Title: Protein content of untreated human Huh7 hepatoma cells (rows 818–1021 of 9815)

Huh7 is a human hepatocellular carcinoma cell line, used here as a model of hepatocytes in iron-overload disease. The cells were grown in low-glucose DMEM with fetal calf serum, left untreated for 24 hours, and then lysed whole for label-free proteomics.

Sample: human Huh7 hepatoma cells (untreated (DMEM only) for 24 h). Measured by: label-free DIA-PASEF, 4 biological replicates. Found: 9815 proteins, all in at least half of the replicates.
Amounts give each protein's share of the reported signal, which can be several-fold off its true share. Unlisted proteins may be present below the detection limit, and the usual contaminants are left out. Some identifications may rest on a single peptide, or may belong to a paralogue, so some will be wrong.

SRP14 (Signal recognition particle 14 kDa protein) [P37108]: 0.029%; TUBB3 (Tubulin beta-3 chain) [Q13509]: 0.029%; WFS1 (Wolframin) [O76024]: 0.029%; NUP155 (Nuclear pore complex protein Nup155) [O75694]: 0.028%; EPPK1 (Epiplakin) [P58107]: 0.028%; SNRPA1 (U2 small nuclear ribonucleoprotein A') [P09661]: 0.028%; HEBP1 (Heme-binding protein 1) [Q9NRV9]: 0.028%; TMED10 (Transmembrane emp24 domain-containing protein 10) [P49755]: 0.028%; ABCF2 (ATP-binding cassette sub-family F member 2) [Q9UG63]: 0.028%; NDUFS1 (NADH-ubiquinone oxidoreductase 75 kDa subunit, mitochondrial) [P28331]: 0.028%; HMGB3 (High mobility group protein B3) [O15347]: 0.028%; EIF3D (Eukaryotic translation initiation factor 3 subunit D) [O15371]: 0.028%; ALCAM (CD166 antigen) [Q13740]: 0.028%; EIF3K (Eukaryotic translation initiation factor 3 subunit K) [Q9UBQ5]: 0.028%; MAVS (Mitochondrial antiviral-signaling protein) [Q7Z434]: 0.028%; TARDBP (TAR DNA-binding protein 43) [Q13148]: 0.028%; HOXC10 (Homeobox protein Hox-C10) [Q9NYD6]: 0.028%; UBE2L3 (Ubiquitin-conjugating enzyme E2 L3) [P68036]: 0.028%; EIF5B (Eukaryotic translation initiation factor 5B) [O60841]: 0.028%; EDF1 (Endothelial differentiation-related factor 1) [O60869]: 0.028%.
NCKAP1 (Nck-associated protein 1) [Q9Y2A7]: 0.028%; NQO1 (NAD(P)H dehydrogenase [quinone] 1) [P15559]: 0.028%; PTGR1 (Prostaglandin reductase 1) [Q14914]: 0.028%; TOMM20 (Mitochondrial import receptor subunit TOM20 homolog) [Q15388]: 0.028%; ISOC1 (Isochorismatase domain-containing protein 1) [Q96CN7]: 0.028%; SAE1 (SUMO-activating enzyme subunit 1) [Q9UBE0]: 0.028%; SCARB2 (Lysosome membrane protein 2) [Q14108]: 0.028%; PLIN2 (Perilipin-2) [Q99541]: 0.028%; SDHB (Succinate dehydrogenase [ubiquinone] iron-sulfur subunit, mitochondrial) [P21912]: 0.028%; MYG1 (MYG1 exonuclease) [Q9HB07]: 0.028%; DKC1 (H/ACA ribonucleoprotein complex subunit DKC1) [O60832]: 0.028%; TUBB6 (Tubulin beta-6 chain) [Q9BUF5]: 0.028%; BCL2L13 (Bcl-2-like protein 13) [Q9BXK5]: 0.028%; ENOPH1 (Enolase-phosphatase E1) [Q9UHY7]: 0.028%; NAMPT (Nicotinamide phosphoribosyltransferase) [P43490]: 0.028%; PSMA2 (Proteasome subunit alpha type-2) [P25787]: 0.028%; ECI1 (Enoyl-CoA delta isomerase 1, mitochondrial) [P42126]: 0.028%; SQLE (Squalene monooxygenase) [Q14534]: 0.028%; GSPT1 (Eukaryotic peptide chain release factor GTP-binding subunit ERF3A) [P15170]: 0.028%; PEPD (Xaa-Pro dipeptidase) [P12955]: 0.028%.
NHERF1 (Na(+)/H(+) exchange regulatory cofactor NHE-RF1) [O14745]: 0.028%; SLC25A1 (Tricarboxylate transport protein, mitochondrial) [P53007]: 0.028%; ANXA6 (Annexin A6) [P08133]: 0.028%; PITPNB (Phosphatidylinositol transfer protein beta isoform) [P48739]: 0.028%; GSTK1 (Glutathione S-transferase kappa 1) [Q9Y2Q3]: 0.027%; EBP (3-beta-hydroxysteroid-Delta(8),Delta(7)-isomerase) [Q15125]: 0.027%; SEPTIN9 (Septin-9) [Q9UHD8]: 0.027%; IGF2BP2 (Insulin-like growth factor 2 mRNA-binding protein 2) [Q9Y6M1]: 0.027%; CTNNA1 (Catenin alpha-1) [P35221]: 0.027%; ADAMTSL3 (ADAMTS-like protein 3) [P82987]: 0.027%; L1RE1 (LINE-1 retrotransposable element ORF1 protein) [Q9UN81]: 0.027%; SGTA (Small glutamine-rich tetratricopeptide repeat-containing protein alpha) [O43765]: 0.027%; PMPCB (Mitochondrial-processing peptidase subunit beta) [O75439]: 0.027%; PON2 (Serum paraoxonase/arylesterase 2) [Q15165]: 0.027%; VPS26A (Vacuolar protein sorting-associated protein 26A) [O75436]: 0.027%; API5 (Apoptosis inhibitor 5) [Q9BZZ5]: 0.027%; PSMB2 (Proteasome subunit beta type-2) [P49721]: 0.027%; DTYMK (Thymidylate kinase) [P23919]: 0.027%; HM13 (Signal peptide peptidase) [Q8TCT9]: 0.027%; CCAR2 (Cell cycle and apoptosis regulator protein 2) [Q8N163]: 0.027%.
GFUS (GDP-L-fucose synthase) [Q13630]: 0.027%; RANBP3 (Ran-binding protein 3) [Q9H6Z4]: 0.027%; ATP6V1A (V-type proton ATPase catalytic subunit A) [P38606]: 0.027%; PGLS (6-phosphogluconolactonase) [O95336]: 0.027%; MAPK1IP1L (MAPK-interacting and spindle-stabilizing protein-like) [Q8NDC0]: 0.027%; CIRBP (Cold-inducible RNA-binding protein) [Q14011]: 0.027%; CXADR (Coxsackievirus and adenovirus receptor) [P78310]: 0.027%; FKBP3 (Peptidyl-prolyl cis-trans isomerase FKBP3) [Q00688]: 0.027%; EIF3L (Eukaryotic translation initiation factor 3 subunit L) [Q9Y262]: 0.027%; DBNL (Drebrin-like protein) [Q9UJU6]: 0.027%; SNRPD3 (Small nuclear ribonucleoprotein Sm D3) [P62318]: 0.027%; S100A6 (Protein S100-A6) [P06703]: 0.027%; NOP56 (Nucleolar protein 56) [O00567]: 0.027%; SF3A3 (Splicing factor 3A subunit 3) [Q12874]: 0.026%; UROD (Uroporphyrinogen decarboxylase) [P06132]: 0.026%; ALDH7A1 (Alpha-aminoadipic semialdehyde dehydrogenase) [P49419]: 0.026%; FN1 (Fibronectin) [P02751]: 0.026%; EEF1E1 (Eukaryotic translation elongation factor 1 epsilon-1) [O43324]: 0.026%; PAIP1 (Polyadenylate-binding protein-interacting protein 1) [Q9H074]: 0.026%; CPOX (Oxygen-dependent coproporphyrinogen-III oxidase, mitochondrial) [P36551]: 0.026%.
ACAT2 (Acetyl-CoA acetyltransferase, cytosolic) [Q9BWD1]: 0.026%; GLG1 (Golgi apparatus protein 1) [Q92896]: 0.026%; DDX18 (ATP-dependent RNA helicase DDX18) [Q9NVP1]: 0.026%; UQCRC2 (Cytochrome b-c1 complex subunit 2, mitochondrial) [P22695]: 0.026%; MOB1B/MOB1A (MOB kinase activator 1B) [Q7L9L4]: 0.026%; SNRPD1 (Small nuclear ribonucleoprotein Sm D1) [P62314]: 0.026%; RBPMS (RNA-binding protein with multiple splicing) [Q93062]: 0.026%; GLB1 (Beta-galactosidase) [P16278]: 0.026%; KTN1 (Kinectin) [Q86UP2]: 0.026%; TOP2A (DNA topoisomerase 2-alpha) [P11388]: 0.026%; NCBP1 (Nuclear cap-binding protein subunit 1) [Q09161]: 0.026%; HEATR1 (HEAT repeat-containing protein 1) [Q9H583]: 0.026%; SH3BGRL3 (SH3 domain-binding glutamic acid-rich-like protein 3) [Q9H299]: 0.026%; ADAR (Double-stranded RNA-specific adenosine deaminase) [P55265]: 0.026%; PSMA7 (Proteasome subunit alpha type-7) [O14818]: 0.026%; CARS1 (Cysteine--tRNA ligase, cytoplasmic) [P49589]: 0.026%; SLIRP (SRA stem-loop-interacting RNA-binding protein, mitochondrial) [Q9GZT3]: 0.026%; DDX39B (Spliceosome RNA helicase DDX39B) [Q13838]: 0.026%; DLST (Dihydrolipoyllysine-residue succinyltransferase component of 2-oxoglutarate dehydrogenase complex, mitochondrial) [P36957]: 0.026%; ELP1 (Elongator complex protein 1) [O95163]: 0.026%.
PRKAR2A (cAMP-dependent protein kinase type II-alpha regulatory subunit) [P13861]: 0.026%; IKBIP (Inhibitor of nuclear factor kappa-B kinase-interacting protein) [Q70UQ0]: 0.026%; UQCRB (Cytochrome b-c1 complex subunit 7) [P14927]: 0.026%; PES1 (Pescadillo homolog) [O00541]: 0.026%; DIAPH1 (Protein diaphanous homolog 1) [O60610]: 0.026%; NUP62 (Nuclear pore glycoprotein p62) [P37198]: 0.026%; SNAP23 (Synaptosomal-associated protein 23) [O00161]: 0.026%; KLC2 (Kinesin light chain 2) [Q9H0B6]: 0.026%; TFR2 (Transferrin receptor protein 2) [Q9UP52]: 0.026%; SSBP1 (Single-stranded DNA-binding protein, mitochondrial) [Q04837]: 0.026%; CYP51A1 (Lanosterol 14-alpha demethylase) [Q16850]: 0.026%; CA2 (Carbonic anhydrase 2) [P00918]: 0.026%; TPM2 (Tropomyosin beta chain) [P07951]: 0.026%; PHPT1 (14 kDa phosphohistidine phosphatase) [Q9NRX4]: 0.026%; SRP68 (Signal recognition particle subunit SRP68) [Q9UHB9]: 0.026%; AK2 (Adenylate kinase 2, mitochondrial) [P54819]: 0.026%; PGM2 (Phosphopentomutase) [Q96G03]: 0.026%; ATP6V1B2 (V-type proton ATPase subunit B, brain isoform) [P21281]: 0.026%; RRM2 (Ribonucleoside-diphosphate reductase subunit M2) [P31350]: 0.026%; GRPEL1 (GrpE protein homolog 1, mitochondrial) [Q9HAV7]: 0.026%.
RPS6KA4 (Ribosomal protein S6 kinase alpha-4) [O75676]: 0.025%; ZC3H15 (Zinc finger CCCH domain-containing protein 15) [Q8WU90]: 0.025%; NDUFS8 (NADH dehydrogenase [ubiquinone] iron-sulfur protein 8, mitochondrial) [O00217]: 0.025%; GORASP2 (Golgi reassembly-stacking protein 2) [Q9H8Y8]: 0.025%; SON (Protein SON) [P18583]: 0.025%; COX17 (Cytochrome c oxidase copper chaperone) [Q14061]: 0.025%; MTPN (Myotrophin) [P58546]: 0.025%; VIRMA (Protein virilizer homolog) [Q69YN4]: 0.025%; COX6C (Cytochrome c oxidase subunit 6C) [P09669]: 0.025%; EIF4A3 (Eukaryotic initiation factor 4A-III) [P38919]: 0.025%; SEPTIN11 (Septin-11) [Q9NVA2]: 0.025%; PSMA6 (Proteasome subunit alpha type-6) [P60900]: 0.025%; GNS (N-acetylglucosamine-6-sulfatase) [P15586]: 0.025%; CEMIP2 (Cell surface hyaluronidase CEMIP2) [Q9UHN6]: 0.025%; DDX46 (Probable ATP-dependent RNA helicase DDX46) [Q7L014]: 0.025%; UCHL5 (Ubiquitin carboxyl-terminal hydrolase isozyme L5) [Q9Y5K5]: 0.025%; PMS2 (Mismatch repair endonuclease PMS2) [P54278]: 0.025%; RBBP4 (Histone-binding protein RBBP4) [Q09028]: 0.025%; GLS (Glutaminase kidney isoform, mitochondrial) [O94925]: 0.025%; LIMA1 (LIM domain and actin-binding protein 1) [Q9UHB6]: 0.025%.
TMEM123 (Porimin) [Q8N131]: 0.025%; TPD52 (Tumor protein D52) [P55327]: 0.025%; ACAA2 (3-ketoacyl-CoA thiolase, mitochondrial) [P42765]: 0.025%; SELENBP1 (Methanethiol oxidase) [Q13228]: 0.025%; RBMX (RNA-binding motif protein, X chromosome) [P38159]: 0.025%; SEC13 (Protein SEC13 homolog) [P55735]: 0.025%; SART3 (Spliceosome associated factor 3, U4/U6 recycling protein) [Q15020]: 0.025%; SMCHD1 (Structural maintenance of chromosomes flexible hinge domain-containing protein 1) [A6NHR9]: 0.025%; GBE1 (1,4-alpha-glucan-branching enzyme) [Q04446]: 0.025%; KRTCAP2 (Dolichyl-diphosphooligosaccharide--protein glycosyltransferase subunit KCP2) [Q8N6L1]: 0.025%; PRMT5 (Protein arginine N-methyltransferase 5) [O14744]: 0.025%; LUC7L2 (Putative RNA-binding protein Luc7-like 2) [Q9Y383]: 0.025%; SYPL1 (Synaptophysin-like protein 1) [Q16563]: 0.025%; PSMD4 (26S proteasome non-ATPase regulatory subunit 4) [P55036]: 0.025%; DHX30 (ATP-dependent RNA helicase DHX30) [Q7L2E3]: 0.025%; CYRIB (CYFIP-related Rac1 interactor B) [Q9NUQ9]: 0.025%; EBNA1BP2 (Probable rRNA-processing protein EBP2) [Q99848]: 0.025%; OSTF1 (Osteoclast-stimulating factor 1) [Q92882]: 0.025%; CD2AP (CD2-associated protein) [Q9Y5K6]: 0.025%; SPATS2L (SPATS2-like protein) [Q9NUQ6]: 0.025%.
CSNK2B (Casein kinase II subunit beta) [P67870]: 0.025%; MRTO4 (mRNA turnover protein 4 homolog) [Q9UKD2]: 0.025%; MIX23 (Protein MIX23) [Q4VC31]: 0.025%; CPNE1 (Copine-1) [Q99829]: 0.025%; CHMP4B (Charged multivesicular body protein 4b) [Q9H444]: 0.025%; ATP6V1C1 (V-type proton ATPase subunit C 1) [P21283]: 0.025%; RBBP7 (Histone-binding protein RBBP7) [Q16576]: 0.025%; STAU1 (Double-stranded RNA-binding protein Staufen homolog 1) [O95793]: 0.025%; KDM2A (Lysine-specific demethylase 2A) [Q9Y2K7]: 0.025%; PDCD11 (Protein RRP5 homolog) [Q14690]: 0.024%; SNX5 (Sorting nexin-5) [Q9Y5X3]: 0.024%; UBE2M (NEDD8-conjugating enzyme Ubc12) [P61081]: 0.024%; RCN2 (Reticulocalbin-2) [Q14257]: 0.024%; ARPC2 (Actin-related protein 2/3 complex subunit 2) [O15144]: 0.024%; VBP1 (Prefoldin subunit 3) [P61758]: 0.024%; ARF6 (ADP-ribosylation factor 6) [P62330]: 0.024%; HSD17B11 (Estradiol 17-beta-dehydrogenase 11) [Q8NBQ5]: 0.024%; ALDH1B1 (Aldehyde dehydrogenase X, mitochondrial) [P30837]: 0.024%; NEK11 (Serine/threonine-protein kinase Nek11) [Q8NG66]: 0.024%; TPR (Nucleoprotein TPR) [P12270]: 0.024%.
EPHA2 (Ephrin type-A receptor 2) [P29317]: 0.024%; ACSL3 (Fatty acid CoA ligase Acsl3) [O95573]: 0.024%; UMPS (Uridine 5'-monophosphate synthase) [P11172]: 0.024%; SEC61B (Protein transport protein Sec61 subunit beta) [P60468]: 0.024%; ABRACL (Costars family protein ABRACL) [Q9P1F3]: 0.024%; EMG1 (Ribosomal RNA small subunit methyltransferase NEP1) [Q92979]: 0.024%; NOLC1 (Nucleolar and coiled-body phosphoprotein 1) [Q14978]: 0.024%; PLS3 (Plastin-3) [P13797]: 0.024%; SUCLG2 (Succinate--CoA ligase [GDP-forming] subunit beta, mitochondrial) [Q96I99]: 0.024%; UBA5 (Ubiquitin-like modifier-activating enzyme 5) [Q9GZZ9]: 0.024%; PAXX (Protein PAXX) [Q9BUH6]: 0.024%; NONO (Non-POU domain-containing octamer-binding protein) [Q15233]: 0.024%; FARSB (Phenylalanine--tRNA ligase beta subunit) [Q9NSD9]: 0.024%; MTDH (Protein LYRIC) [Q86UE4]: 0.024%; DDAH2 (Putative hydrolase DDAH2) [O95865]: 0.024%; ARPC1B (Actin-related protein 2/3 complex subunit 1B) [O15143]: 0.024%; MYO1C (Unconventional myosin-Ic) [O00159]: 0.024%; CLDN1 (Claudin-1) [O95832]: 0.024%; RBM3 (RNA-binding protein 3) [P98179]: 0.024%; MYH11 (Myosin-11) [P35749]: 0.024%.
RIDA (2-iminobutanoate/2-iminopropanoate deaminase) [P52758]: 0.024%; PABPC1L (Polyadenylate-binding protein 1-like) [Q4VXU2]: 0.024%; NOP58 (Nucleolar protein 58) [Q9Y2X3]: 0.024%; CENPV (Centromere protein V) [Q7Z7K6]: 0.024%.